Homo sapiens SLFN11 Schlafen family member 11

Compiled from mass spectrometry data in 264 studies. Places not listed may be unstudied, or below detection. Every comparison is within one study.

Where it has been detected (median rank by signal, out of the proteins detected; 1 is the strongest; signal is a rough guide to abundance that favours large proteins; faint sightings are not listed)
HLE-B3 cells: #780 of 4600 (1 study)
Ewing sarcoma xenograft tumors (Homo sapiens with Mus musculus): #920 of 5600 (1 study)
NALM-6 cells: #1200 of 8100 (1 study)
293T cells (Homo sapiens with Severe acute respiratory syndrome coronavirus 2): #1100 of 7600 (1 study)
CHME3 cells: #820 of 3800 (1 study)
293T cells: #1200 of 7600 (1 study)
CD8+ CAR-T cells: #1200 of 6400 (1 study)
QBI-293 cells: #1300 of 7000 (1 study)
TIG-3 cells: #1300 of 6700 (1 study)
Ewing sarcoma cells: #1400 of 7300 (1 study)
fibroblasts (Homo sapiens with Human betaherpesvirus 5): #1400 of 6900 (1 study)
A673 cells: #1400 of 5900 (2 studies, 700 to 2000)
PNT1A cells: #1300 of 5300 (1 study)
HL-60 cells: #1400 of 5700 (3 studies, 1000 to 2000)
LNCaP-abl cells: #780 of 1900 (1 study)
1321N1 cells: #1900 of 11000 (1 study)
LX-2 cells: #1600 of 7300 (2 studies, 1400 to 1800)
U1 cells (Homo sapiens with Human immunodeficiency virus 1): #1600 of 6400 (1 study)
Flp-In T-REx 293 cells: #1900 of 8300 (1 study)
IMR-90 cells: #1900 of 7500 (1 study)
K029A cells: #1800 of 6600 (1 study)
NCI-H1568 cells: #1900 of 7200 (1 study)
fibroblasts: #1900 of 7300 (3 studies, 1500 to 3000)
tumor pericytes: #1700 of 5600 (1 study)
Flp-In 293 cells: #2000 of 7700 (1 study)
KBM-7 cells: #2100 of 7500 (1 study)
HEK293 Flp-In cells: #2200 of 8400 (1 study)
SK-MEL-147 cells: #2300 of 8000 (1 study)
HEK293 cells: #2100 of 6500 (34 studies, middle half 1600 to 2700)
1BR3-hTERT cells: #2200 of 7400 (1 study)
melanoma cells: #2200 of 7400 (1 study)
22Rv1 cells: #1800 of 4800 (2 studies, 1100 to 2600)
HEL cells: #2000 of 5500 (1 study)
THP-1 cells: #2100 of 6100 (10 studies, middle half 1900 to 2700)
ML-2 cells: #2100 of 5800 (1 study)
KG-1 cells: #2100 of 6000 (1 study)
DAOY cells: #2100 of 5900 (2 studies, 1600 to 2700)
low-grade serous ovarian cancer cells: #1600 of 3400 (1 study)
T-REx-293 cells: #2400 of 7100 (2 studies, 2300 to 2400)
BLM cells: #2500 of 7700 (1 study)
UM-UC-3 cells: #1800 of 4100 (2 studies, 1300 to 2300)
hCMEC/D3 cells: #2100 of 5500 (2 studies, 2000 to 2200)
vertebra bone marrow: #2100 of 5400 (1 study)
P12-ICHIKAWA cells: #1600 of 3300 (1 study)
Huh7 cells (Homo sapiens with Severe acute respiratory syndrome coronavirus 2): #2500 of 7600 (1 study)
MDA-MB-468 cells: #3000 of 11000 (1 study)
NB4 cells: #2100 of 4900 (2 studies, 1800 to 2400)
HEK293A cells: #2000 of 4400 (1 study)
iPSC-derived macrophages: #2500 of 7200 (2 studies, 1800 to 3200)
UT-7 cells: #2300 of 5900 (1 study)
pleura: #2200 of 5500 (1 study)
C-28/I2 cells: #1900 of 3800 (1 study)
OCI-AML2 cells: #2200 of 5200 (2 studies, 2000 to 2400)
EOL-1 cells: #2300 of 5900 (1 study)
SEM cells: #2800 of 8100 (1 study)
U251 cells: #2500 of 6600 (2 studies, 1700 to 3300)
MOLM-13 cells: #2700 of 7600 (2 studies, 2600 to 2800)
HAP1 cells: #2600 of 7100 (11 studies, middle half 2000 to 3100)
T24 cells: #2800 of 7700 (2 studies, 1800 to 3800)
RS4;11 cells: #2400 of 5800 (1 study)
WM239A cells: #2700 of 7200 (1 study)
DU145 cells: #2500 of 6000 (1 study)
HEL92.1.7 cells: #2500 of 5800 (1 study)
A549 cells (Homo sapiens with Severe acute respiratory syndrome coronavirus 2): #2500 of 6000 (2 studies, 2300 to 2700)
T-ALL cells: #2800 of 7500 (1 study)
SU-DIPGXIII cells: #1700 of 2600 (1 study)
A549 cells (Homo sapiens with Simian adenovirus Y25 with Severe acute respiratory syndrome coronavirus 2): #2700 of 6400 (1 study)
HMy2.C1R cells: #3000 of 7700 (1 study)
Huh7 cells: #3300 of 9200 (2 studies, 2500 to 4000)
PL-21 cells: #2600 of 5700 (1 study)
SUM159PT cells: #2800 of 6800 (2 studies, 2500 to 3100)
ME-1 cells: #2600 of 5800 (1 study)
U937 cells: #2600 of 5800 (5 studies, 1300 to 3000)
MM6 cells: #2700 of 5900 (1 study)
SaOS-2 cells: #2900 of 7000 (1 study)
fibroblasts (Homo sapiens with Murine respirovirus): #3000 of 7300 (1 study)
liver sinusoidal endothelial cells: #2900 of 6800 (1 study)
T2 cells: #2400 of 4700 (1 study)
THP-1 macrophages (Homo sapiens with Vaccinia virus): #3000 of 7200 (1 study)
brain microvascular endothelial cells: #2900 of 6500 (2 studies, 1900 to 3800)
SW1990 cells: #3000 of 7000 (1 study)
SCC13 cells: #2400 of 4400 (1 study)
EBC-1 cells: #3000 of 7100 (1 study)
SK-OV-3 cells: #2500 of 4800 (1 study)
brain endothelial cells: #3300 of 8500 (1 study)
SET-2 cells: #2800 of 5900 (1 study)
A431 cells: #3200 of 7900 (1 study)
CD4+ CAR-T cells: #2600 of 5100 (1 study)
iPSC-derived astrocytes (Homo sapiens with JC polyomavirus): #3200 of 7600 (1 study)
SUP-T1 cells: #2000 of 3100 (1 study)
synovial membrane: #3100 of 7000 (1 study)
SIG-M5 cells: #2800 of 5800 (1 study)
iPSC-derived microglia: #3000 of 6700 (2 studies, 2800 to 3200)
lymphoma cell lines: #3600 of 9100 (1 study)
intermediate monocytes: #2400 of 4100 (1 study)
MM.1S cells: #3000 of 6400 (6 studies, 1500 to 4600)
Mono-Mac-6 cells: #3000 of 6000 (1 study)
mesenchymal stem cells: #3200 of 6900 (2 studies, 1600 to 4800)
T cells: #2800 of 5100 (3 studies, 2000 to 3200)
pelvis bone marrow: #2900 of 5500 (1 study)
HUVEC: #3400 of 7500 (4 studies, 3200 to 4200)
PLB-985 cells: #3100 of 5900 (1 study)
HFFF-TERT fibroblasts (Homo sapiens with Vaccinia virus): #3300 of 6900 (2 studies, 2600 to 4000)
SKM-1 cells: #3100 of 6000 (1 study)
COR-L24 cells: #3700 of 8500 (1 study)
pelvis: #3000 of 5400 (1 study)
HFFF-TERT fibroblasts: #3400 of 6900 (2 studies, 2900 to 3800)
dermal microvascular endothelial cells: #3300 of 6700 (2 studies)
A549 cells (Homo sapiens with Influenza A virus): #3800 of 8800 (2 studies, 2800 to 4900)
B cells: #2800 of 4900 (2 studies, 1800 to 3900)
AML cells: #3000 of 5200 (2 studies, 2800 to 3100)
LPS141 cells: #3400 of 6600 (1 study)
EA.hy926 cells: #3700 of 7900 (2 studies, 3400 to 4000)
kidney endothelial cells: #3800 of 8500 (1 study)
CD34+ hematopoietic stem/progenitor cells: #3500 of 7000 (1 study)
ES-2 cells: #3000 of 4800 (1 study)
placenta barrier model: #3600 of 7200 (1 study)
CD34+ bone marrow cells: #2700 of 4100 (1 study)
JeKo-1 cells: #3200 of 5500 (1 study)
BT-549 cells: #3700 of 7500 (1 study)
KYSE-270 cells: #3900 of 8300 (1 study)
K562 cells: #3900 of 8100 (1 study)
OCI-AML5 cells: #3400 of 5900 (1 study)
RCC4 cells: #3500 of 6300 (1 study)
H4 cells: #3200 of 5100 (1 study)
peripheral blood leukemia cells: #3300 of 5700 (2 studies, 2900 to 3800)
THP-1 macrophages: #3300 of 5500 (5 studies, 2900 to 3800)
HCT116 cells: #4100 of 8700 (4 studies, 2800 to 7200)
lung tumor: #3700 of 6800 (2 studies, 3100 to 4200)
glioblastoma cells: #4100 of 8700 (2 studies, 1600 to 6700)
AC16 cells (Homo sapiens with Severe acute respiratory syndrome coronavirus 2): #2900 of 4400 (1 study)
H441 cells: #3900 of 7700 (2 studies, 3200 to 4700)
HaCaT cells: #4100 of 8400 (3 studies, 3300 to 4300)
dermal fibroblasts: #3600 of 6400 (3 studies, 3400 to 4800)
SU.86.86 cells: #4000 of 7900 (1 study)
cholangiocytes: #3900 of 7500 (1 study)
HaCaT cells (Homo sapiens with Human alphaherpesvirus 1): #3400 of 5800 (1 study)
skin tumor: #3600 of 6500 (1 study)
aortic endothelial cells: #4200 of 8600 (1 study)
skin fibroblasts: #3700 of 6500 (2 studies, 2600 to 4900)
bladder cancer cell lines: #3200 of 4900 (1 study)
A549 cells: #4000 of 7500 (8 studies, middle half 3200 to 4500)
microglia: #4000 of 7200 (1 study)
Jurkat cells: #4000 of 7500 (9 studies, middle half 2900 to 4300)
CaOV3 cells: #3300 of 5000 (1 study)
lung endothelial cells: #4300 of 8500 (1 study)
umbilical vein endothelial cells: #3600 of 5900 (3 studies, 3500 to 3900)
SNU-423 cells: #3800 of 6600 (1 study)
HFFF-TERT fibroblasts (Homo sapiens with Human betaherpesvirus 5): #3800 of 6200 (1 study)
HPNE cells: #3400 of 4900 (1 study)
MOLT-4 cells: #3700 of 5600 (2 studies, 3500 to 3800)
SK-MEL-28 cells: #5100 of 11000 (1 study)
HUVEC-CS cells: #3800 of 5900 (1 study)
KG-1a cells: #3900 of 6000 (1 study)
HFFF-TERT fibroblasts (Homo sapiens with human cytomegalovirus): #4400 of 7300 (1 study)
kidney tubular epithelial cells: #5000 of 9200 (1 study)
T47D cells: #4400 of 6900 (1 study)
mobilized peripheral blood CD34+ cells: #4900 of 8300 (1 study)
liver endothelial cells: #4900 of 8400 (1 study)
OVCAR-8 cells: #4600 of 6600 (1 study)
colorectal tumor: #5600 of 10000 (1 study)
cardiac endothelial cells: #5200 of 8400 (1 study)
mesangial cells: #4700 of 6800 (1 study)
ovarian tumor: #5400 of 8900 (1 study)
leukemic stem/progenitor cells: #5100 of 7800 (1 study)
endothelial colony forming cells: #5200 of 8300 (1 study)
LS180 cells: #6000 of 11000 (1 study)
HepG2 cells: #5100 of 7800 (1 study)
pancreatic tumor: #5300 of 8200 (2 studies, 4800 to 5700)
lung: #5700 of 9800 (2 studies, 5500 to 6000)
PANC-1 cells: #5400 of 7800 (1 study)
foreskin fibroblasts: #5800 of 9000 (1 study)
induced pluripotent stem cells: #5400 of 7900 (1 study)
PSN1 cells: #5900 of 8900 (1 study)
head and neck squamous cell carcinoma tumor: #6100 of 9200 (1 study)

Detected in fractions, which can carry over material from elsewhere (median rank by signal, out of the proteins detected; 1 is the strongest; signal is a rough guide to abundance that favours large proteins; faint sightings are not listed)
HEK293F cells, nucleus: #830 of 5100 (1 study)
HEK293 cells, polysome fractions 9-10: #630 of 2900 (1 study)
HEK293F cells, sucrose cushion pellet: #560 of 2000 (1 study)
KOPN-8 cells, cell surface: #600 of 2100 (1 study)
IMR-90 cells, insoluble fraction: #1300 of 7300 (1 study)
fibroblasts, nucleus (Homo sapiens with Murine respirovirus): #1500 of 6600 (1 study)
LAPC-4 cells, extracellular vesicles: #1500 of 5600 (1 study)
fibroblasts, nucleus: #1700 of 6600 (1 study)

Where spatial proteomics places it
nucleus: NCI-H2009 cells, Flp-In 293 cells, SGBS preadipocytes, CFBE41o- cells

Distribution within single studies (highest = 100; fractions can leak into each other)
pleura cancer cell lines 100, bone cancer cell lines 99, upper aerodigestive tract cancer cell lines 95, kidney cancer cell lines 92, down to autonomic ganglia cancer cell lines 24
SK-BR-3 cells 100, BT-549 cells 91, HCC1187 cells 79, HCC70 cells 44, down to LCC2 cells 33
HCC38 cells 100, T47D cells 97, HCC1143 cells 65, CAL-51 cells 59, down to MCF7 cells 30
HCC1599 cells 100, MDA-MB-468 cells 68, MDA-MB-231 cells 33, BT-549 cells 28, down to SUM185PE cells 20
KOPN-8 cells cell surface 100, BEL-1 cells cell surface 32, BV-173 cells cell surface 31, SEM cells cell surface 21, down to EBV B lymphoblastoid cells cell surface 7
NB4 cells 100, HL-60 cells 90, THP-1 cells 89, ML-2 cells 79, down to MV4-11 cells 5
PNT2 cells membranes 100
HUVEC 100
SK-MEL-147 cells 100, BLM cells 87, LPS141 cells 62, Jurkat cells 60, down to A431 cells 59
SW1990 cells 100, Panc 10.05 cells 34, AsPC-1 cells 16, PANC-1 cells 12, down to HPAC cells 6
HEK293 cells 100, Jurkat cells 25, RKO cells 4, GAMG cells 4, down to A549 cells 1
NOMO-1 cells 100, MOLM-16 cells 85, K562 cells 25

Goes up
primary B cells isolated from human peripheral blood and cultured; EBV infection (4 days) vs uninfected: 1.9× (n=3)
primary B cells isolated from human peripheral blood and cultured; EBV infection (7 days) vs uninfected: 1.9× (n=3)
primary B cells isolated from human peripheral blood and cultured; EBV infection (14 days) vs uninfected: 1.6× (n=3)
human CD4+ T cells infected in vitro with wild-type HIV-1; tazemetostat vs DMSO, wild-type HIV-1 infection: 1.7× (n=6)
crude chromatin fraction of human HEK293 cells; heat shock vs control: 2.9× (n=3)
crude chromatin fraction of human HEK293 cells; heat shock followed by recovery vs control: 2.5× (n=3)
human Flp-In T-REx HEK293 cells inducibly expressing V5-FLAG-tagged GCase or empty vector; E326K GCase overexpression vs empty vector: 1.3× (n=2)
human HFFF-TERT fibroblasts; MG132 (from 2 h after infection) vs no MG132, in vaccinia virus infection at 12 h: 1.4× (n=3)
H9 human embryonic stem cells differentiating into induced neurons by NGN2 induction; day 2 vs day 0 of neuronal differentiation: 1.6× (n=2)
H9 human embryonic stem cells differentiating into induced neurons by NGN2 induction; day 4 vs day 0 of neuronal differentiation: 1.6× (n=2)
H9 human embryonic stem cells differentiating into induced neurons by NGN2 induction; day 6 vs day 0 of neuronal differentiation: 1.6× (n=2)
H9 human embryonic stem cells differentiating into induced neurons by NGN2 induction; day 8 vs day 0 of neuronal differentiation: 1.5× (n=2); this study has 2 more such comparisons
early-stage non-small cell lung cancer tumours; large cell neuroendocrine carcinoma vs adenocarcinoma: 1.5× (n=10)
human MM.1S multiple myeloma cells; pomalidomide (24 h) vs DMSO: 1.4× (n=2)
human NCI-H1944 lung adenocarcinoma cells; IFN-γ (24 h) vs no IFN-γ, both with negative control siRNA: 1.3× (n=3)
human PC-3 prostate cancer cells; long-term zinc treatment vs untreated: 2.7× (n=3)
primary proximal tubular epithelial cells cultured from human kidney; hypoxia (1% O2, 24 h) vs normoxia (20% O2, 24 h): 1.3× (n=3)
in vitro differentiated human SGBS adipocytes; 10 µM TBBPA vs DMSO (8 days): 1.9× (n=4)
PMA-differentiated human THP-1 macrophages; M1-like polarization (IFN-gamma + LPS) vs M0 macrophages: 1.5× (n=3)
human U251 glioblastoma cells; 10 µM ALGERNON (72 h) vs untreated: 1.5× (n=3)

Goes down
human 1BR3-hTERT immortalized fibroblasts; 6 Gy irradiation (48 h) vs untreated, in PBRM1 knockout cells: 2× (n=2)
human A375 melanoma cells; riboflavin-deficient vs 1 µM riboflavin medium, 144 h: 2.3× (n=5)
human A431 epidermoid carcinoma cells; gefitinib (48 h) vs untreated, both with control siRNA: 1.3× (n=3)
human A549 lung carcinoma cells; cisplatin vs dimethylformamide vehicle: 1.5× (n=5)
FACS-sorted erythroid cells from in vitro differentiation of human CD34+ hematopoietic stem and progenitor cells; polychromatophilic stage vs late basophilic stage: 2.3× (n=4)
human HEK293 cells; MRPS31 knockout vs wild type: 1.6× (n=4)
human HEK293 cells; COX6B1 knockout vs wild type: 1.7× (n=3)
human HL-60 acute myeloid leukemia cells; venetoclax-azacitidine resistant subline vs parental: 2.5× (n=4)
NP-40-insoluble fraction of human IMR90 lung fibroblasts; replicative senescent vs proliferative: 2.6× (n=4)
NP-40-insoluble fraction of human IMR90 lung fibroblasts; replicative senescent vs proliferative, both ATP-supplemented: 2.9× (n=4)
total lysate of human IMR90 lung fibroblasts; replicative senescent vs proliferative: 3.4× (n=4)
proliferative early-passage human IMR90 lung fibroblasts; Inflachromene (5 days) vs untreated: 11× (n=3)
proliferative early-passage human IMR90 lung fibroblasts; DMAG-17 (3 days) vs untreated: 3.3× (n=3)
proliferative early-passage human IMR90 lung fibroblasts; hydrogen peroxide (2 h, lysed 24 h later) vs untreated: 2.7× (n=3)
human IMR90 lung fibroblasts; replicative senescence vs proliferative cells: 1.9× (n=4)
human IMR90 lung fibroblasts; replicative senescence vs proliferative: 1.8× (n=4)
human IMR90 lung fibroblasts; replicative senescence vs proliferative, both treated with 8 uM Bortezomib for 4 h: 1.7× (n=4)
human induced pluripotent stem cells 201B7 vs human dermal fibroblasts HDF1388 in culture; iPSC 201B7 vs parental dermal fibroblasts: quantified only in Fibroblasts (n=3)
human jejunal enteroids derived from adult stem cells; basal-out suspension culture vs Matrigel culture, both in differentiation medium for 6 days: 3.4× (n=4)
human JMSU1 bladder cancer cells; erdafitinib-resistant vs parental: 2.1× (n=3)
human MCF-7 breast cancer cells FACS-sorted from 3D spheroids; co-culture with neural progenitor cells vs spheroids alone: 1.8× (n=4)
Mel-167 circulating melanoma tumor cell line with doxycycline-inducible CTTN shRNA; doxycycline-induced CTTN knockdown vs uninduced: 2.3× (n=3)
human MM.1S multiple myeloma cells; palbociclib (24 h) vs DMSO: 1.5× (n=2)
human MOLM-14 acute myeloid leukemia cells; crenolanib plus HPI-1 combination vs DMSO control: 1.3× (n=3)
human RD-ES Ewing sarcoma cells with doxycycline-inducible EWSR1-FLI1 shRNA; doxycycline-induced EWSR1-FLI1 knockdown vs untreated: 1.8× (n=3)
human SUM159 breast cancer cells; MZ1-resistant vs parental: 1.6× (n=4)
PMA-differentiated human THP-1 macrophages vs human THP-1 cells; PMA-differentiated M0 macrophages vs undifferentiated THP-1 monocytes: 2.9× (n=3)

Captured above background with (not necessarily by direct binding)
streptavidin BioID pull-downs from human HEK293 T-REx Flp-In cells; BirA*-FTO pull-down vs NLS-BirA*: quantified only in FTO bait (n=4)
GFP-Trap pull-downs from doxycycline-induced human Flp-In T-REx 293 cells; GFP-FIP200 pull-down vs GFP alone, complete medium: 8× (n=3)
GFP-Trap pull-downs from doxycycline-induced human Flp-In T-REx 293 cells; GFP-FIP200 pull-down vs GFP alone, EBSS starvation for 2 h: 4.1× (n=3)
anti-HA pull-downs from human HEK293 cells; P44L HA-N-MYC pull-down vs control pull-down: quantified only in P44L N-MYC (n=2)
anti-FLAG pull-downs from human Flp-In T-REx HEK293 cells inducibly expressing V5-FLAG-tagged GCase or empty vector; wild-type GCase pull-down vs empty vector control: 6.1× (n=2)
anti-FLAG pull-downs from human Flp-In T-REx HEK293 cells inducibly expressing V5-FLAG-tagged GCase or empty vector; E326K GCase pull-down vs empty vector control: 6.3× (n=2)
anti-FLAG pull-downs from human Flp-In T-REx HEK293 cells inducibly expressing V5-FLAG-tagged GCase or empty vector; L444P GCase pull-down vs empty vector control: 5.8× (n=2)
streptavidin pull-downs of biotinylated proteins from human HEK293 Flp-In T-REx cells expressing FLAG-TurboID constructs; RNPS1 C-terminal deletion-TurboID vs NLS-TurboID control: quantified only in RNPS1 DelC (n=4)
anti-FLAG pull-downs from human HEK293 cells transfected with FLAG-tagged constructs; FLAG-POLR3B wild type pull-down vs empty FLAG vector, both with riluzole: quantified only in WT riluzole (n=3)
anti-FLAG pull-downs from human HEK293 cells transfected with FLAG-tagged constructs; FLAG-POLR3B R103H pull-down vs empty FLAG vector, both with riluzole: quantified only in R103H riluzole (n=3)
anti-FLAG pull-downs from human HEK293 cells stably expressing FLAG-HA-EPOP vs anti-FLAG pull-downs from human HEK293 cells stably expressing FLAG-HA-GFP; EPOP C-terminal mutant pull-down vs GFP alone: quantified only in EPOP Cterm mutant (n=4)
anti-GFP pull-downs from human HEK293 cells; GFP-NRBP1 pull-down vs wild-type cells (no GFP), untreated: 2.5× (n=5, technical repeats)
anti-GFP pull-downs from human HEK293 cells; GFP-NRBP1 pull-down vs wild-type cells (no GFP), both treated with 0.5 M sorbitol for 30 min: 2.3× (n=5, technical repeats)
anti-FLAG pull-downs from human HEK293T cells; FLAG-USP19 pull-down vs FLAG-MXRA8 pull-down: 2.9× (n=4)

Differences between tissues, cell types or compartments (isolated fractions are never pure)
Homo sapiens; blood outgrowth endothelial cells vs umbilical vein endothelial cells, both untreated: 4.5× lower (n=3)
Homo sapiens; immortalized HCMEC/D3 cells vs primary HBMVEC: 2.4× higher (n=3)
Homo sapiens HEK293F cells; nuclear fraction vs cytoplasmic fraction: 4.2× higher (n=4)
Homo sapiens; HUVECs vs iPSCs: quantified only in HUVEC (n=3)
Homo sapiens; hiPS cells vs HEK293 cells, both carrying inducible KRAB-dCas9: 24× lower (n=3)

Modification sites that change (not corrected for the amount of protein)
K153 acetylation (Q7Z7L1): human HAP1 cells; MS-275 (3 µM, 24 h) vs untreated: 1.3× higher (n=3)